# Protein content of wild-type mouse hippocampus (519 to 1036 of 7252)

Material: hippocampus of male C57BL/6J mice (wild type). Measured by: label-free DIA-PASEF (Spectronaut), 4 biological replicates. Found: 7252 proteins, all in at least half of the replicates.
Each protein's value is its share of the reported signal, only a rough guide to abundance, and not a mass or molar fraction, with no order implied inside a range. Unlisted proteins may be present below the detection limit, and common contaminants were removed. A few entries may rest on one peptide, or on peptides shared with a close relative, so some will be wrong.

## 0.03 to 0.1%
gene	description
Acp1	Low molecular weight phosphotyrosine protein phosphatase
Anxa5	Annexin A5
Asrgl1	Isoaspartyl peptidase/L-asparaginase
Cct2	T-complex protein 1 subunit beta
Cct4	T-complex protein 1 subunit delta
Cstb	Cystatin-B
Dchs1	Protocadherin-16
Dclk1	Serine/threonine-protein kinase DCLK1
Dpysl5	Dihydropyrimidinase-related protein 5
Eloc	Elongin-C
Eno3	Beta-enolase
Fth1	Ferritin heavy chain
Get3	ATPase GET3
Gnaq	Guanine nucleotide-binding protein G(q) subunit alpha
Gpd1	Glycerol-3-phosphate dehydrogenase [NAD(+)], cytoplasmic
Mal2	Protein MAL2
Mt3	Metallothionein-3
Myl12b	Myosin regulatory light chain 12B
Naa30	N-alpha-acetyltransferase 30
Ndufa6	NADH dehydrogenase [ubiquinone] 1 alpha subcomplex subunit 6
Ndufa7	NADH dehydrogenase [ubiquinone] 1 alpha subcomplex subunit 7
Ndufv3	Isoform of Q8BK30, NADH dehydrogenase [ubiquinone] flavoprotein 3, mitochondrial
Nefh	Neurofilament heavy polypeptide
Nup210l	Nuclear pore membrane glycoprotein 210-like
Pcmt1	Protein-L-isoaspartate(D-aspartate) O-methyltransferase
Pcx	Isoform of Q05920, Pyruvate carboxylase
Phgdh	D-3-phosphoglycerate dehydrogenase
Ppp1ca	Serine/threonine-protein phosphatase PP1-alpha catalytic subunit
Prkacb	cAMP-dependent protein kinase catalytic subunit beta
Prkca	Isoform of P20444, Protein kinase C
Prnp	Major prion protein
Psat1	Phosphoserine aminotransferase
Rab5c	Ras-related protein Rab-5C
Rac3	Ras-related C3 botulinum toxin substrate 3
Rhoa	Transforming protein RhoA
Rps15a	Small ribosomal subunit protein uS8
Rps23	Small ribosomal subunit protein uS12
Rps27	Small ribosomal subunit protein eS27
Rps28	Small ribosomal subunit protein eS28
Rps3a	Small ribosomal subunit protein eS1
Rps9	Small ribosomal subunit protein uS4
Septin8	Isoform of Q8CHH9, Septin-8
Skp1	S-phase kinase-associated protein 1
Sv2b	Synaptic vesicle glycoprotein 2B
Tecr	Very-long-chain enoyl-CoA reductase
Vps29	Vacuolar protein sorting-associated protein 29

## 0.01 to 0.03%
gene	name
2010300C02Rik	RIKEN cDNA 2010300C02 gene
Abi1	Abl interactor 1
Abr	Active breakpoint cluster region-related protein
Abracl	Costars family protein ABRACL
Acaa2	3-ketoacyl-CoA thiolase, mitochondrial
Acadl	Isoform of P51174, Long-chain-specific acyl-CoA dehydrogenase, mitochondrial
Acat2	Acetyl-CoA acetyltransferase, cytosolic
Acly	Isoform of Q91V92, ATP-citrate synthase
Aco1	Cytoplasmic aconitate hydratase
Acot1	Acyl-coenzyme A thioesterase 1
Actn1	Alpha-actinin-1
Actn2	Alpha-actinin-2
Actr1a	Alpha-centractin
Actr1b	Beta-centractin
Actr3b	Actin-related protein 3B
Acyp1	Acylphosphatase-1
Add1	Isoform of Q9QYC0, Alpha-adducin
Add2	Beta-adducin
Add3	Gamma-adducin
Adk	Adenosine kinase
Ado	2-aminoethanethiol dioxygenase
Agap2	Arf-GAP with GTPase, ANK repeat and PH domain-containing protein 2
Agk	Acylglycerol kinase, mitochondrial
Ahcy	Adenosylhomocysteinase
Ahsa1	Activator of 90 kDa heat shock protein ATPase homolog 1
Ak4	Adenylate kinase 4, mitochondrial
Akr1a1	Aldo-keto reductase family 1 member A1
Akr1b1	Aldo-keto reductase family 1 member B1
Alcam	Isoform of Q61490, CD166 antigen
Aldh1l1	Cytosolic 10-formyltetrahydrofolate dehydrogenase
Aldh6a1	Methylmalonate-semialdehyde/malonate-semialdehyde dehydrogenase [acylating], mitochondrial
Aldh7a1	Alpha-aminoadipic semialdehyde dehydrogenase
Anxa7	Annexin A7
Ap1b1	AP-1 complex subunit beta-1
Ap3b2	AP-3 complex subunit beta-2
Ap3d1	AP-3 complex subunit delta-1
Apoa1	Apolipoprotein A-I
Apoa2	Apolipoprotein A-II
Apoo	MICOS complex subunit Mic26
Arf5	ADP-ribosylation factor 5
Arfgap1	ADP-ribosylation factor GTPase-activating protein 1
Arl3	ADP-ribosylation factor-like protein 3
Arl6ip1	ADP-ribosylation factor-like protein 6-interacting protein 1
Arl6ip5	PRA1 family protein 3
Arl8a	ADP-ribosylation factor-like protein 8A
Arpc1b	Actin-related protein 2/3 complex subunit 1B
Arpc5	Actin-related protein 2/3 complex subunit 5
Atic	Bifunctional purine biosynthesis protein ATIC
Atl1	Atlastin-1
Atox1	Copper transport protein ATOX1
Atp5mj	ATP synthase F(0) complex subunit j, mitochondrial
Atp5pf	ATP synthase peripheral stalk subunit F6, mitochondrial
Atp6v0c	V-type proton ATPase 16 kDa proteolipid subunit c
Atp6v1c1	V-type proton ATPase subunit C 1
Atp6v1f	V-type proton ATPase subunit F
Atp6v1g2	V-type proton ATPase subunit G 2
Atp6v1h	V-type proton ATPase subunit H
Atp8a1	Phospholipid-transporting ATPase IA
Baiap2	BAR/IMD domain-containing adapter protein 2
Bpnt1	3'(2'),5'-bisphosphate nucleotidase 1
Bri3bp	BRI3-binding protein
Brk1	Protein BRICK1
Cacng8	Voltage-dependent calcium channel gamma-8 subunit
Cadm4	Cell adhesion molecule 4
Calb1	Calbindin
Cap1	Adenylyl cyclase-associated protein 1
Capn2	Calpain-2 catalytic subunit
Capza1	Isoform of P47753, Capping protein (Actin filament) muscle Z-line, alpha 1
Caskin1	Caskin-1
Cbr1	Carbonyl reductase [NADPH] 1
Cct5	T-complex protein 1 subunit epsilon
Cct8	T-complex protein 1 subunit theta
Cd47	Isoform of Q61735, Leukocyte surface antigen CD47
Cdh13	Cadherin-13
Cdh2	Cadherin-2
Cdh23	Cadherin-23
Cenpv	Centromere protein V
Cltb	Clathrin light chain B
Cndp2	Cytosolic non-specific dipeptidase
Cnksr2	Connector enhancer of kinase suppressor of ras 2
Cntnap1	Contactin-associated protein 1
Cntnap2	Isoform of Q9CPW0, Contactin-associated protein-like 2
Cops2	COP9 signalosome complex subunit 2
Cops3	COP9 signalosome complex subunit 3
Coro1a	Coronin-1A
Coro1b	Coronin-1B
Coro1c	Coronin-1C
Coro2b	Coronin-2B
Cox6c	Cytochrome c oxidase subunit 6C
Cox7b	Cytochrome c oxidase subunit 7B, mitochondrial
Cpe	Carboxypeptidase E
Cryab	Alpha-crystallin B chain
Cse1l	Exportin-2
Csnk2b	Casein kinase II subunit beta
Cspg5	Chondroitin sulfate proteoglycan 5
Ctnna2	Catenin alpha-2
Ctnnb1	Catenin beta-1
Ctsd	Cathepsin D
Cul3	Cullin-3
Cyb5a	Cytochrome b5
Cyfip2	Isoform of Q5SQX6, Cytoplasmic FMR1-interacting protein 2
Dbnl	Drebrin-like protein
Dclk2	Serine/threonine-protein kinase DCLK2
Dctn1	Dynactin subunit 1
Ddb1	DNA damage-binding protein 1
Ddt	D-dopachrome decarboxylase
Ddx1	ATP-dependent RNA helicase DDX1
Ddx39b	Spliceosome RNA helicase Ddx39b
Ddx5	Probable ATP-dependent RNA helicase DDX5
Dhx9	Isoform of O70133, ATP-dependent RNA helicase A
Diaph1	Isoform of O08808, Protein diaphanous homolog 1
Dlg3	Disks large homolog 3
Dmtn	Dematin
Dmxl2	DmX-like protein 2
Dnaja1	DnaJ homolog subfamily A member 1
Dnaja2	DnaJ homolog subfamily A member 2
Dnm2	Dynamin-2
Dpysl3	Isoform of Q62188, Dihydropyrimidinase-related protein 3
Dpysl4	Dihydropyrimidinase-related protein 4
Dtd1	D-aminoacyl-tRNA deacylase 1
Dusp3	Dual specificity protein phosphatase 3
Dync1li1	Cytoplasmic dynein 1 light intermediate chain 1
Dynlrb1	Dynein light chain roadblock-type 1
Echs1	Enoyl-CoA hydratase, mitochondrial
Eci1	Enoyl-CoA delta isomerase 1, mitochondrial
Eef1b	Elongation factor 1-beta
Eef1d	Isoform of P57776, Elongation factor 1-delta
Eef2	Elongation factor 2
Eif3a	Eukaryotic translation initiation factor 3 subunit A
Eif4a2	Eukaryotic initiation factor 4A-II
Eif4b	Eukaryotic translation initiation factor 4B
Elob	Elongin-B
Elobl	Elongin B-like
Ensa	Alpha-endosulfine
Epb41l2	Band 4.1-like protein 2
Epdr1	Mammalian ependymin-related protein 1
Esd	S-formylglutathione hydrolase
Etfa	Electron transfer flavoprotein subunit alpha, mitochondrial
Etfb	Electron transfer flavoprotein subunit beta
Fasn	Fatty acid synthase
Fau	Ubiquitin-like FUBI-ribosomal protein eS30 fusion protein
Fh	Fumarate hydratase, mitochondrial
Fis1	Mitochondrial fission 1 protein
Fus	RNA-binding protein FUS
Fxyd6	FXYD domain-containing ion transport regulator 6
Gad1	Glutamate decarboxylase 1
Gad2	Glutamate decarboxylase 2
Gak	Cyclin-G-associated kinase
Gatd1	Glutamine amidotransferase-like class 1 domain-containing protein 1
Git1	ARF GTPase-activating protein GIT1
Gk	Glycerol kinase
Glod4	Glyoxalase domain-containing protein 4
Glrx	Glutaredoxin-1
Gm20431	Predicted gene 20431
Gm2663	Predicted gene 2663
Gm49510	Predicted gene, 49510
Gmpr	GMP reductase 1
Gna11	Guanine nucleotide-binding protein subunit alpha-11
Gna13	Guanine nucleotide-binding protein subunit alpha-13
Gnaz	Guanine nucleotide-binding protein G(z) subunit alpha
Gnb5	Guanine nucleotide-binding protein subunit beta-5
Gng12	Guanine nucleotide-binding protein G(I)/G(S)/G(O) subunit gamma-12
Gng2	Guanine nucleotide-binding protein G(I)/G(S)/G(O) subunit gamma-2
Gng7	Guanine nucleotide-binding protein G(I)/G(S)/G(O) subunit gamma-7
Golga2	Isoform of Q921M4, Golgin subfamily A member 2
Gpc1	Glypican-1
Gpd1l	Glycerol-3-phosphate dehydrogenase 1-like protein
Gphn	Gephyrin
Gpr37l1	G-protein coupled receptor 37-like 1
Gprin1	G protein-regulated inducer of neurite outgrowth 1
Gpx4	Phospholipid hydroperoxide glutathione peroxidase GPX4
Grb2	Growth factor receptor-bound protein 2
Gria1	Glutamate receptor 1
Grin1	Isoform of P35438, Glutamate receptor ionotropic, NMDA 1
Gsk3b	Isoform of Q9WV60, Glycogen synthase kinase-3 beta
Gsto1	Glutathione S-transferase omega-1
H1-0	Histone H1.0
H1-4	Histone H1.4
H3-5/H3-3a	Histone H3.3C
H4c1	Histone H4
Hagh	Hydroxyacylglutathione hydrolase, mitochondrial
Hdgfl2	Hepatoma-derived growth factor-related protein 2
Hdgfl3	Hepatoma-derived growth factor-related protein 3
Hibadh	3-hydroxyisobutyrate dehydrogenase, mitochondrial
Hibch	3-hydroxyisobutyryl-CoA hydrolase, mitochondrial
Hmgb2	High mobility group protein B2
Hnrnpa0	Heterogeneous nuclear ribonucleoprotein A0
Hnrnpc	Heterogeneous nuclear ribonucleoproteins C1/C2
Hnrnpd	Heterogeneous nuclear ribonucleoprotein D0
Hnrnpm	Heterogeneous nuclear ribonucleoprotein M
Hnrnpr	Heterogeneous nuclear ribonucleoprotein R
Hnrnpul2	Heterogeneous nuclear ribonucleoprotein U-like protein 2
Homer1	Homer protein homolog 1
Hopx	Homeodomain-only protein
Hspa1b	Heat shock 70 kDa protein 1B
Hspa2	Heat shock-related 70 kDa protein 2
Hspa4l	Heat shock 70 kDa protein 4L
Hsph1	Heat shock protein 105 kDa
Icam5	Intercellular adhesion molecule 5
Idh1	Isocitrate dehydrogenase [NADP] cytoplasmic
Iqsec1	Isoform of Q8R0S2, IQ motif and SEC7 domain-containing protein 1
Itpa	Inosine triphosphate pyrophosphatase
Itpka	Inositol-trisphosphate 3-kinase A
Ivd	Isovaleryl-CoA dehydrogenase, mitochondrial
Kcnab2	Voltage-gated potassium channel subunit beta-2
Kctd12	BTB/POZ domain-containing protein KCTD12
Khdrbs1	KH domain-containing, RNA-binding, signal transduction-associated protein 1
Khsrp	Far upstream element-binding protein 2
Kiaa0513	Uncharacterized protein KIAA0513
Kif2a	Isoform of P28740, Kinesin-like protein
Kif5c	Kinesin heavy chain isoform 5C
Kpnb1	Importin subunit beta-1
Kyat3	Kynurenine--oxoglutarate transaminase 3
L1cam	Isoform of P11627, L1 cell adhesion molecule
Lancl2	LanC-like protein 2
Lap3	Cytosol aminopeptidase
Letm1	Mitochondrial proton/calcium exchanger protein
Lgals1	Galectin-1
Lgalsl	Galectin-related protein
Lgi1	Leucine-rich glioma-inactivated protein 1
Lin7a	Protein lin-7 homolog A
Lmnb2	Lamin-B2
Ly6e	Lymphocyte antigen 6E
Ly6h	Lymphocyte antigen 6H
Macroh2a1	Core histone macro-H2A.1
Maoa	Amine oxidase [flavin-containing] A
Map1lc3a	Microtubule-associated protein 1 light chain 3 alpha
Map1lc3b	Microtubule-associated protein 1 light chain 3 beta
Map4k4	Isoform of P97820, Mitogen-activated protein kinase kinase kinase kinase 4
Mapk10	Isoform of Q61831, Mitogen-activated protein kinase
Mapre3	Microtubule-associated protein RP/EB family member 3
Mat2a	S-adenosylmethionine synthase isoform type-2
Mcu	Calcium uniporter protein, mitochondrial
Mdm1	Nuclear protein MDM1
Me1	NADP-dependent malic enzyme
Me3	NADP-dependent malic enzyme, mitochondrial
Mgst3	Glutathione S-transferase 3, mitochondrial
Mpc2	Mitochondrial pyruvate carrier 2
Mpp2	MAGUK p55 subfamily member 2
Mtpn	Myotrophin
Myef2	Myelin expression factor 2
Myh9	Myosin-9
Myo5a	Isoform of Q99104, Unconventional myosin-Va
Naca	Nascent polypeptide-associated complex subunit alpha, muscle-specific form
Nap1l4	Nucleosome assembly protein 1-like 4
Nars1	Asparagine--tRNA ligase, cytoplasmic
Naxd	ATP-dependent (S)-NAD(P)H-hydrate dehydratase
Naxe	NAD(P)H-hydrate epimerase
Ncam2	Neural cell adhesion molecule 2
Ncl	Nucleolin
Ncs1	Neuronal calcium sensor 1
Ndrg3	Protein NDRG3
Ndufa11	Isoform of Q9D8B4, MCG5603
Ndufa5	NADH dehydrogenase [ubiquinone] 1 alpha subcomplex subunit 5
Ndufb3	NADH dehydrogenase [ubiquinone] 1 beta subcomplex subunit 3
Ndufb8	NADH dehydrogenase [ubiquinone] 1 beta subcomplex subunit 8, mitochondrial
Ndufs6	NADH dehydrogenase [ubiquinone] iron-sulfur protein 6, mitochondrial
Ndufs7	NADH dehydrogenase [ubiquinone] iron-sulfur protein 7, mitochondrial
Ndufs8	NADH dehydrogenase [ubiquinone] iron-sulfur protein 8, mitochondrial
Nebl	LIM zinc-binding domain-containing Nebulette
Nelfb	Negative elongation factor B
Nif3l1	NIF3-like protein 1
Nnt	NAD(P) transhydrogenase, mitochondrial
Npm1	Nucleophosmin
Nptx1	Neuronal pentraxin-1
Nptxr	Isoform of Q99J85, Neuronal pentraxin receptor
Nrcam	Isoform of Q810U4, Neuronal cell adhesion molecule
Nrxn3	Neurexin-3
Nsfl1c	NSFL1 cofactor p47
Nt5c	5'(3')-deoxyribonucleotidase, cytosolic type
Ntm	Neurotrimin
Nudt3	Diphosphoinositol polyphosphate phosphohydrolase 1
Ociad1	OCIA domain-containing protein 1
Ogdhl	Isoform of E9Q7L0, Ogdhl protein
Omg	Oligodendrocyte-myelin glycoprotein
Opa1	Dynamin-like GTPase OPA1, mitochondrial
Oxct1	Succinyl-CoA:3-ketoacid coenzyme A transferase 1, mitochondrial
Oxr1	Oxidation resistance protein 1
Pabpc1	Polyadenylate-binding protein 1
Pak3	Serine/threonine-protein kinase PAK 3
Palld	Palladin
Palm	Isoform of Q9Z0P4, Paralemmin-1
Park7	Parkinson disease protein 7 homolog
Pcbp1	Poly(rC)-binding protein 1
Pcca	Propionyl-CoA carboxylase alpha chain, mitochondrial
Pccb	Propionyl-CoA carboxylase beta chain, mitochondrial
Pcdh1	Protocadherin 1
Pcp4	Calmodulin regulator protein PCP4
Pcsk1n	ProSAAS
Pdap1	28 kDa heat- and acid-stable phosphoprotein
Pde1a	Dual specificity calcium/calmodulin-dependent 3',5'-cyclic nucleotide phosphodiesterase 1A
Pde2a	Isoform of Q922S4, Phosphodiesterase
Pdia6	Isoform of Q922R8, Protein disulfide-isomerase A6
Pdxp	Chronophin
Pgd	6-phosphogluconate dehydrogenase, decarboxylating
Pgm1	Phosphoglucomutase-1
Pgm2l1	Glucose 1,6-bisphosphate synthase
Phpt1	14 kDa phosphohistidine phosphatase
Pin1	Peptidyl-prolyl cis-trans isomerase NIMA-interacting 1
Pip4k2a	Phosphatidylinositol 5-phosphate 4-kinase type-2 alpha
Pip4k2b	Phosphatidylinositol 5-phosphate 4-kinase type-2 beta
Pip4k2c	Phosphatidylinositol 5-phosphate 4-kinase type-2 gamma
Pip5k1c	Isoform of O70161, Phosphatidylinositol 4-phosphate 5-kinase type-1 gamma
Pitpna	Phosphatidylinositol transfer protein alpha isoform
Plcb1	1-phosphatidylinositol 4,5-bisphosphate phosphodiesterase beta-1
Plec	Plectin
Plpp3	Phospholipid phosphatase 3
Plxna4	Plexin-A4
Por	NADPH--cytochrome P450 reductase
Ppa1	Inorganic pyrophosphatase
Ppa2	Inorganic pyrophosphatase 2, mitochondrial
Ppfia1	Ppfia1 protein
Ppfia3	Liprin-alpha-3
Ppib	Peptidyl-prolyl cis-trans isomerase B
Ppm1e	Protein phosphatase 1E
Ppm1h	Protein phosphatase 1H
Ppp1r2	Protein phosphatase inhibitor 2
Ppp1r7	Protein phosphatase 1 regulatory subunit 7
Ppp1r9b	Neurabin-2
Ppp2r2a	Serine/threonine-protein phosphatase 2A 55 kDa regulatory subunit B alpha isoform
Prkar2a	Isoform of P12367, cAMP-dependent protein kinase type II-alpha regulatory subunit
Prkcb	Protein kinase C beta type
Prps1	Ribose-phosphate pyrophosphokinase 1
Prrt1	Proline-rich transmembrane protein 1
Prxl2b	Prostamide/prostaglandin F synthase
Psd3	PH and SEC7 domain-containing protein 3
Psma1	Proteasome subunit alpha type-1
Psma5	Proteasome subunit alpha type-5
Psma6	Proteasome subunit alpha type-6
Psma7	Proteasome subunit alpha type-7
Psmb1	Proteasome subunit beta type-1
Psmb2	Proteasome subunit beta type-2
Psmb4	Proteasome subunit beta type-4
Psmb6	Proteasome subunit beta type-6
Psmc1	26S proteasome regulatory subunit 4
Psmd1	26S proteasome non-ATPase regulatory subunit 1
Psmd6	26S proteasome non-ATPase regulatory subunit 6
Ptbp2	Polypyrimidine tract-binding protein 2
Ptk2b	Isoform of Q9QVP9, Protein-tyrosine kinase 2-beta
Ptpa	Serine/threonine-protein phosphatase 2A activator
Ptpn11	Tyrosine-protein phosphatase non-receptor type 11
Ptprd	Receptor-type tyrosine-protein phosphatase delta
Purb	Transcriptional regulator protein Pur-beta
Qdpr	Dihydropteridine reductase
Rab10	Ras-related protein Rab-10
Rab18	Ras-related protein Rab-18
Rab1b	Ras-related protein Rab-1B
Rab35	Ras-related protein Rab-35
Rab3c	Ras-related protein Rab-3C
Rab5a	Ras-related protein Rab-5A
Rab5b	Ras-related protein Rab-5B
Rab6a	Ras-related protein Rab-6A
Rala	Ras-related protein Ral-A
Ranbp1	Ran-specific GTPase-activating protein
Rap1a	Ras-related protein Rap-1A
Rbmx	RNA-binding motif protein, X chromosome
Rhob	Rho-related GTP-binding protein RhoB
Rida	2-iminobutanoate/2-iminopropanoate deaminase
Rims1	Regulating synaptic membrane exocytosis protein 1
Rnpep	Aminopeptidase B
Rock2	Isoform of P70336, Rho-associated protein kinase
Rogdi	Protein rogdi homolog
Rpl10	Large ribosomal subunit protein uL16
Rpl11	Large ribosomal subunit protein uL5
Rpl12	Large ribosomal subunit protein uL11
Rpl15	Large ribosomal subunit protein eL15
Rpl19	Large ribosomal subunit protein eL19
Rpl22	Large ribosomal subunit protein eL22
Rpl23a	Large ribosomal subunit protein uL23
Rpl27	Large ribosomal subunit protein eL27
Rpl3	Large ribosomal subunit protein uL3
Rpl32	Large ribosomal subunit protein eL32
Rpl4	Large ribosomal subunit protein uL4
Rpl5	Large ribosomal subunit protein uL18
Rpl7a	Large ribosomal subunit protein eL8
Rplp2	Large ribosomal subunit protein P2
Rpn1	Dolichyl-diphosphooligosaccharide--protein glycosyltransferase subunit 1
Rpn2	Isoform of Q9DBG6, Dolichyl-diphosphooligosaccharide--protein glycosyltransferase subunit 2
Rps11	Small ribosomal subunit protein uS17
Rps16	Small ribosomal subunit protein uS9
Rps19	Small ribosomal subunit protein eS19
Rps25	Small ribosomal subunit protein eS25
Rps27l	Small ribosomal subunit protein eS27-like
Rps3	Small ribosomal subunit protein uS3
Rps4x	Small ribosomal subunit protein eS4
Rps6	Small ribosomal subunit protein eS6
Rps7	Small ribosomal subunit protein eS7
Rps8	Small ribosomal subunit protein eS8
Rrbp1	Ribosome-binding protein 1
Rrn3	RNA polymerase I-specific transcription initiation factor RRN3
RTRAF	RNA transcription, translation and transport factor protein
Rufy3	Protein RUFY3
S100a1	Isoform of P56565, Protein S100
Samm50	Sorting and assembly machinery component 50 homolog
Sars	Isoform of P26638, Serine--tRNA ligase, cytoplasmic
Scai	Protein SCAI
Scamp1	Secretory carrier-associated membrane protein 1
Scn1b	Sodium channel regulatory subunit beta-1
Sdhc	Succinate dehydrogenase cytochrome b560 subunit, mitochondrial
Sdhd	Succinate dehydrogenase [ubiquinone] cytochrome b small subunit, mitochondrial
Sec23a	Protein transport protein Sec23A
Septin4	Septin-4
Septin6	Septin-6
Serbp1	SERPINE1 mRNA-binding protein 1
Serpina1a/Serpina1c	Alpha-1-antitrypsin 1-1
Sfxn1	Sideroflexin-1
Sgip1	SH3-containing GRB2-like protein 3-interacting protein 1
Sgta	Small glutamine-rich tetratricopeptide repeat-containing protein alpha
Slc2a1	Solute carrier family 2, facilitated glucose transporter member 1
Slc32a1	Vesicular inhibitory amino acid transporter
Slc44a1	Choline transporter-like protein 1
Slc6a17	Sodium-dependent neutral amino acid transporter SLC6A17
Slc6a2	Sodium-dependent noradrenaline transporter
Slc6a6	Sodium- and chloride-dependent taurine transporter
Slc8a1	Isoform of P70414, Slc8a1 protein
Slc8a2	Sodium/calcium exchanger 2
Smap2	Stromal membrane-associated protein 2
Smim13	Small integral membrane protein 13
Smurf1	E3 ubiquitin-protein ligase SMURF1
Snap47	Synaptosomal-associated protein 47
Spr	Isoform of Q64105, Sepiapterin reductase
Srcin1	Isoform of Q9QWI6, SRC kinase-signaling inhibitor 1
Srgap3	Isoform of Q812A2, SLIT-ROBO Rho GTPase-activating protein 3
St13	Hsc70-interacting protein
Stam	Signal transducing adapter molecule 1
Stx12	Syntaxin-12
Stx2	Isoform of Q00262, Syntaxin-2
Sumo3	Small ubiquitin-related modifier 3
Sv2c	Synaptic vesicle glycoprotein 2C
Syngap1	Ras/Rap GTPase-activating protein SynGAP
Synm	Synemin
Synpo	Synaptopodin
Synpr	Synaptoporin
Taldo1	Transaldolase
Tardbp	TAR DNA-binding protein 43
Tbc1d10b	TBC1 domain family member 10B
Timm13	Mitochondrial import inner membrane translocase subunit Tim13
Tmem65	Transmembrane protein 65
Tmsb4x	Thymosin beta-4
Tmx3	Protein disulfide-isomerase TMX3
Tnfaip8l3	Tumor necrosis factor alpha-induced protein 8-like protein 3
Tom1l2	TOM1-like protein 2
Tomm70	Mitochondrial import receptor subunit TOM70
Tph2	Tryptophan 5-hydroxylase 2
Tpm1	Isoform of P58771, Tropomyosin alpha-1 chain
Tpp2	Tripeptidyl-peptidase 2
Trim2	Tripartite motif-containing protein 2
Tsn	Translin
Tspan2	Tetraspanin-2
Tst	Thiosulfate sulfurtransferase
Tuba8	Tubulin alpha-8 chain
Tubal3	Tubulin alpha chain-like 3
Tubb6	Tubulin beta-6 chain
Tubgcp6	Gamma-tubulin complex component 6
Twf1	Twinfilin-1
U2af2	Splicing factor U2AF 65 kDa subunit
Ube2i	SUMO-conjugating enzyme UBC9
Ube2k	Ubiquitin-conjugating enzyme E2 K
Ube2m	NEDD8-conjugating enzyme Ubc12
Ugp2	UTP--glucose-1-phosphate uridylyltransferase
Unc13a	Protein unc-13 homolog A
Usp5	Ubiquitin carboxyl-terminal hydrolase 5
Vamp1	Vesicle-associated membrane protein 1
Vapb	Vesicle-associated membrane protein-associated protein B
Vcan	Isoform of Q62059, Versican core protein
Vps26b	Vacuolar protein sorting-associated protein 26B
Wars1	Tryptophan--tRNA ligase, cytoplasmic
Wdr7	WD repeat-containing protein 7
Wdr74	WD repeat-containing protein 74
Yars	Isoform of Q91WQ3, Tyrosine--tRNA ligase
Zfp91	E3 ubiquitin-protein ligase ZFP91
Znf148	Zinc finger protein 148